# Metabolites and lipids detected in human stomach cancer cell lines

The samples are untreated human gastric carcinoma cell lines from a large cancer cell line collection. They were grown in standard culture and analysed by liquid chromatography–mass spectrometry, covering both water-soluble metabolites and lipids.

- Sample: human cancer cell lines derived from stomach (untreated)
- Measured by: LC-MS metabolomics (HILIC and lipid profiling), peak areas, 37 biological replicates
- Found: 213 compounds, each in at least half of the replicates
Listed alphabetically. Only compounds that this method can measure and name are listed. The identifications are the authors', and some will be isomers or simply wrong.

- 1-Methylnicotinamide
- 2'-Deoxyadenosine
- 2'-Deoxycytidine
- 2-Aminoadipic acid
- 2-Hydroxybutyric acid
- 2-Hydroxyglutaric acid
- 2-Oxoglutaric acid
- 3-Methyladipic acid or Pimelic acid
- 3-Phosphoglyceric acid
- 4-Pyridoxic acid
- 5-Hydroxyindoleacetic acid
- 6-Phosphogluconic acid
- Acetylcholine
- Acetylglycine
- Aconitic acid
- Adenine
- Adenosine
- Adipic acid
- Alanine
- Allantoin
- AMP
- Anserine
- Anthranilic acid
- Arginine
- Asparagine
- Aspartic acid
- beta-Alanine
- Betaine
- Butyrylcarnitine or Isobutyrylcarnitine
- cAMP
- CAR 12:0
- CAR 14:0
- CAR 16:0
- CAR 18:0
- CAR 18:1
- CAR 20:4
- CAR 2:0
- CAR 3:0
- CAR 3:0;DC
- CAR 6:0
- Carnitine
- Carnosine
- CE 14:0
- CE 16:0
- CE 16:1
- CE 18:0
- CE 18:1
- CE 18:2
- CE 18:3
- CE 20:3
- CE 20:4
- CE 20:5
- CE 22:6
- Choline
- Citric acid
- Citrulline
- CMP
- Creatine
- Creatinine
- Cystathionine
- Cytidine
- dCMP
- DG 34:1
- DG 34:2
- DG 36:1
- DG 36:2
- Dihydroxyacetone phosphate or Glyceraldehyde 3-phosphate
- Dimethylglycine
- Erythrose 4-phosphate
- Fumaric acid or Maleic acid or 2-Oxoisovaleric acid
- GABA
- Gamma-butyrobetaine
- Glucuronic acid
- Glutamic acid
- Glutamine
- Glutathione
- Glutathione disulfide
- Glycerol 3-phosphate
- Glycerophosphocholine
- Glycine
- GMP
- Guanosine
- Heptanoylcarnitine
- Hexose
- Hexose phosphate
- Histidine
- Homocysteine
- Hydroxyproline
- Hypoxanthine
- Inosine
- Inositol
- Isocitric acid
- Isoleucine
- Kynurenic acid
- Kynurenine
- Lactic acid
- Leucine
- LPC 14:0
- LPC 16:0
- LPC 16:1
- LPC 18:0
- LPC 18:1
- LPC 18:2
- LPC 20:3
- LPC 20:4
- LPC 22:6
- LPE 16:0
- LPE 18:0
- LPE 18:1
- LPE 20:4
- LPE 22:6
- Lysine
- Malic acid
- Malondialdehyde
- Methionine
- Methionine sulfoxide
- N-Carbamoyl-beta-alanine
- NAD+
- NADP+
- Nicotinamide
- NMMA
- Ornithine
- Oxalic acid
- Pantothenic acid
- PC 32:0
- PC 32:1
- PC 32:2
- PC 34:1
- PC 34:2
- PC 34:3
- PC 34:4
- PC 36:1
- PC 36:2
- PC 36:3
- PC 36:4
- PC 38:2
- PC 38:4
- PC 38:5
- PC 38:6
- PC 40:6
- Phenylalanine
- Phosphocreatine
- Phosphoenolpyruvic acid
- Proline
- Putrescine
- Pyroglutamic acid
- Ribose 5-phosphate or Ribulose 5-phosphate
- S-Adenosylhomocysteine
- Sarcosine
- Serine
- Serotonin
- SM 34:1;O2
- SM 34:2;O2
- SM 40:1;O2
- SM with a 14:0 acyl chain
- SM with a 18:0 acyl chain
- SM with a 18:1 acyl chain
- SM with a 18:2 acyl chain
- SM with a 22:1 acyl chain
- SM with a 24:0 acyl chain
- SM with a 24:1 acyl chain
- Sorbitol
- Succinic acid or Methylmalonic acid
- Symmetric dimethylarginine or Asymmetric dimethylarginine
- Taurine
- TG 46:0
- TG 46:1
- TG 46:2
- TG 48:0
- TG 48:1
- TG 48:2
- TG 48:3
- TG 50:0
- TG 50:1
- TG 50:2
- TG 50:3
- TG 52:1
- TG 52:2
- TG 52:3
- TG 52:4
- TG 52:5
- TG 54:1
- TG 54:2
- TG 54:3
- TG 54:4
- TG 54:5
- TG 54:6
- TG 54:7
- TG 56:2
- TG 56:3
- TG 56:4
- TG 56:5
- TG 56:6
- TG 56:7
- TG 56:8
- TG 58:6
- TG 58:7
- TG 58:8
- Thiamine
- Threonine
- Thymidine
- Thymine
- Tryptophan
- Tyrosine
- UDP-galactose or UDP-glucose
- UMP
- Uracil
- Uric acid
- Uridine
- Valerylcarnitine or Isovalerylcarnitine or 2-Methylbutyroylcarnitine
- Valine
- Xanthine
- Xanthosine

Detection here reflects a fixed targeted panel. The panel covers glycolysis, the pentose phosphate pathway, the TCA cycle, amino acids, nucleotides, acylcarnitines and PC, LPC, SM, TG and CE lipid species. Serotonin may partly reflect uptake from serum in the medium.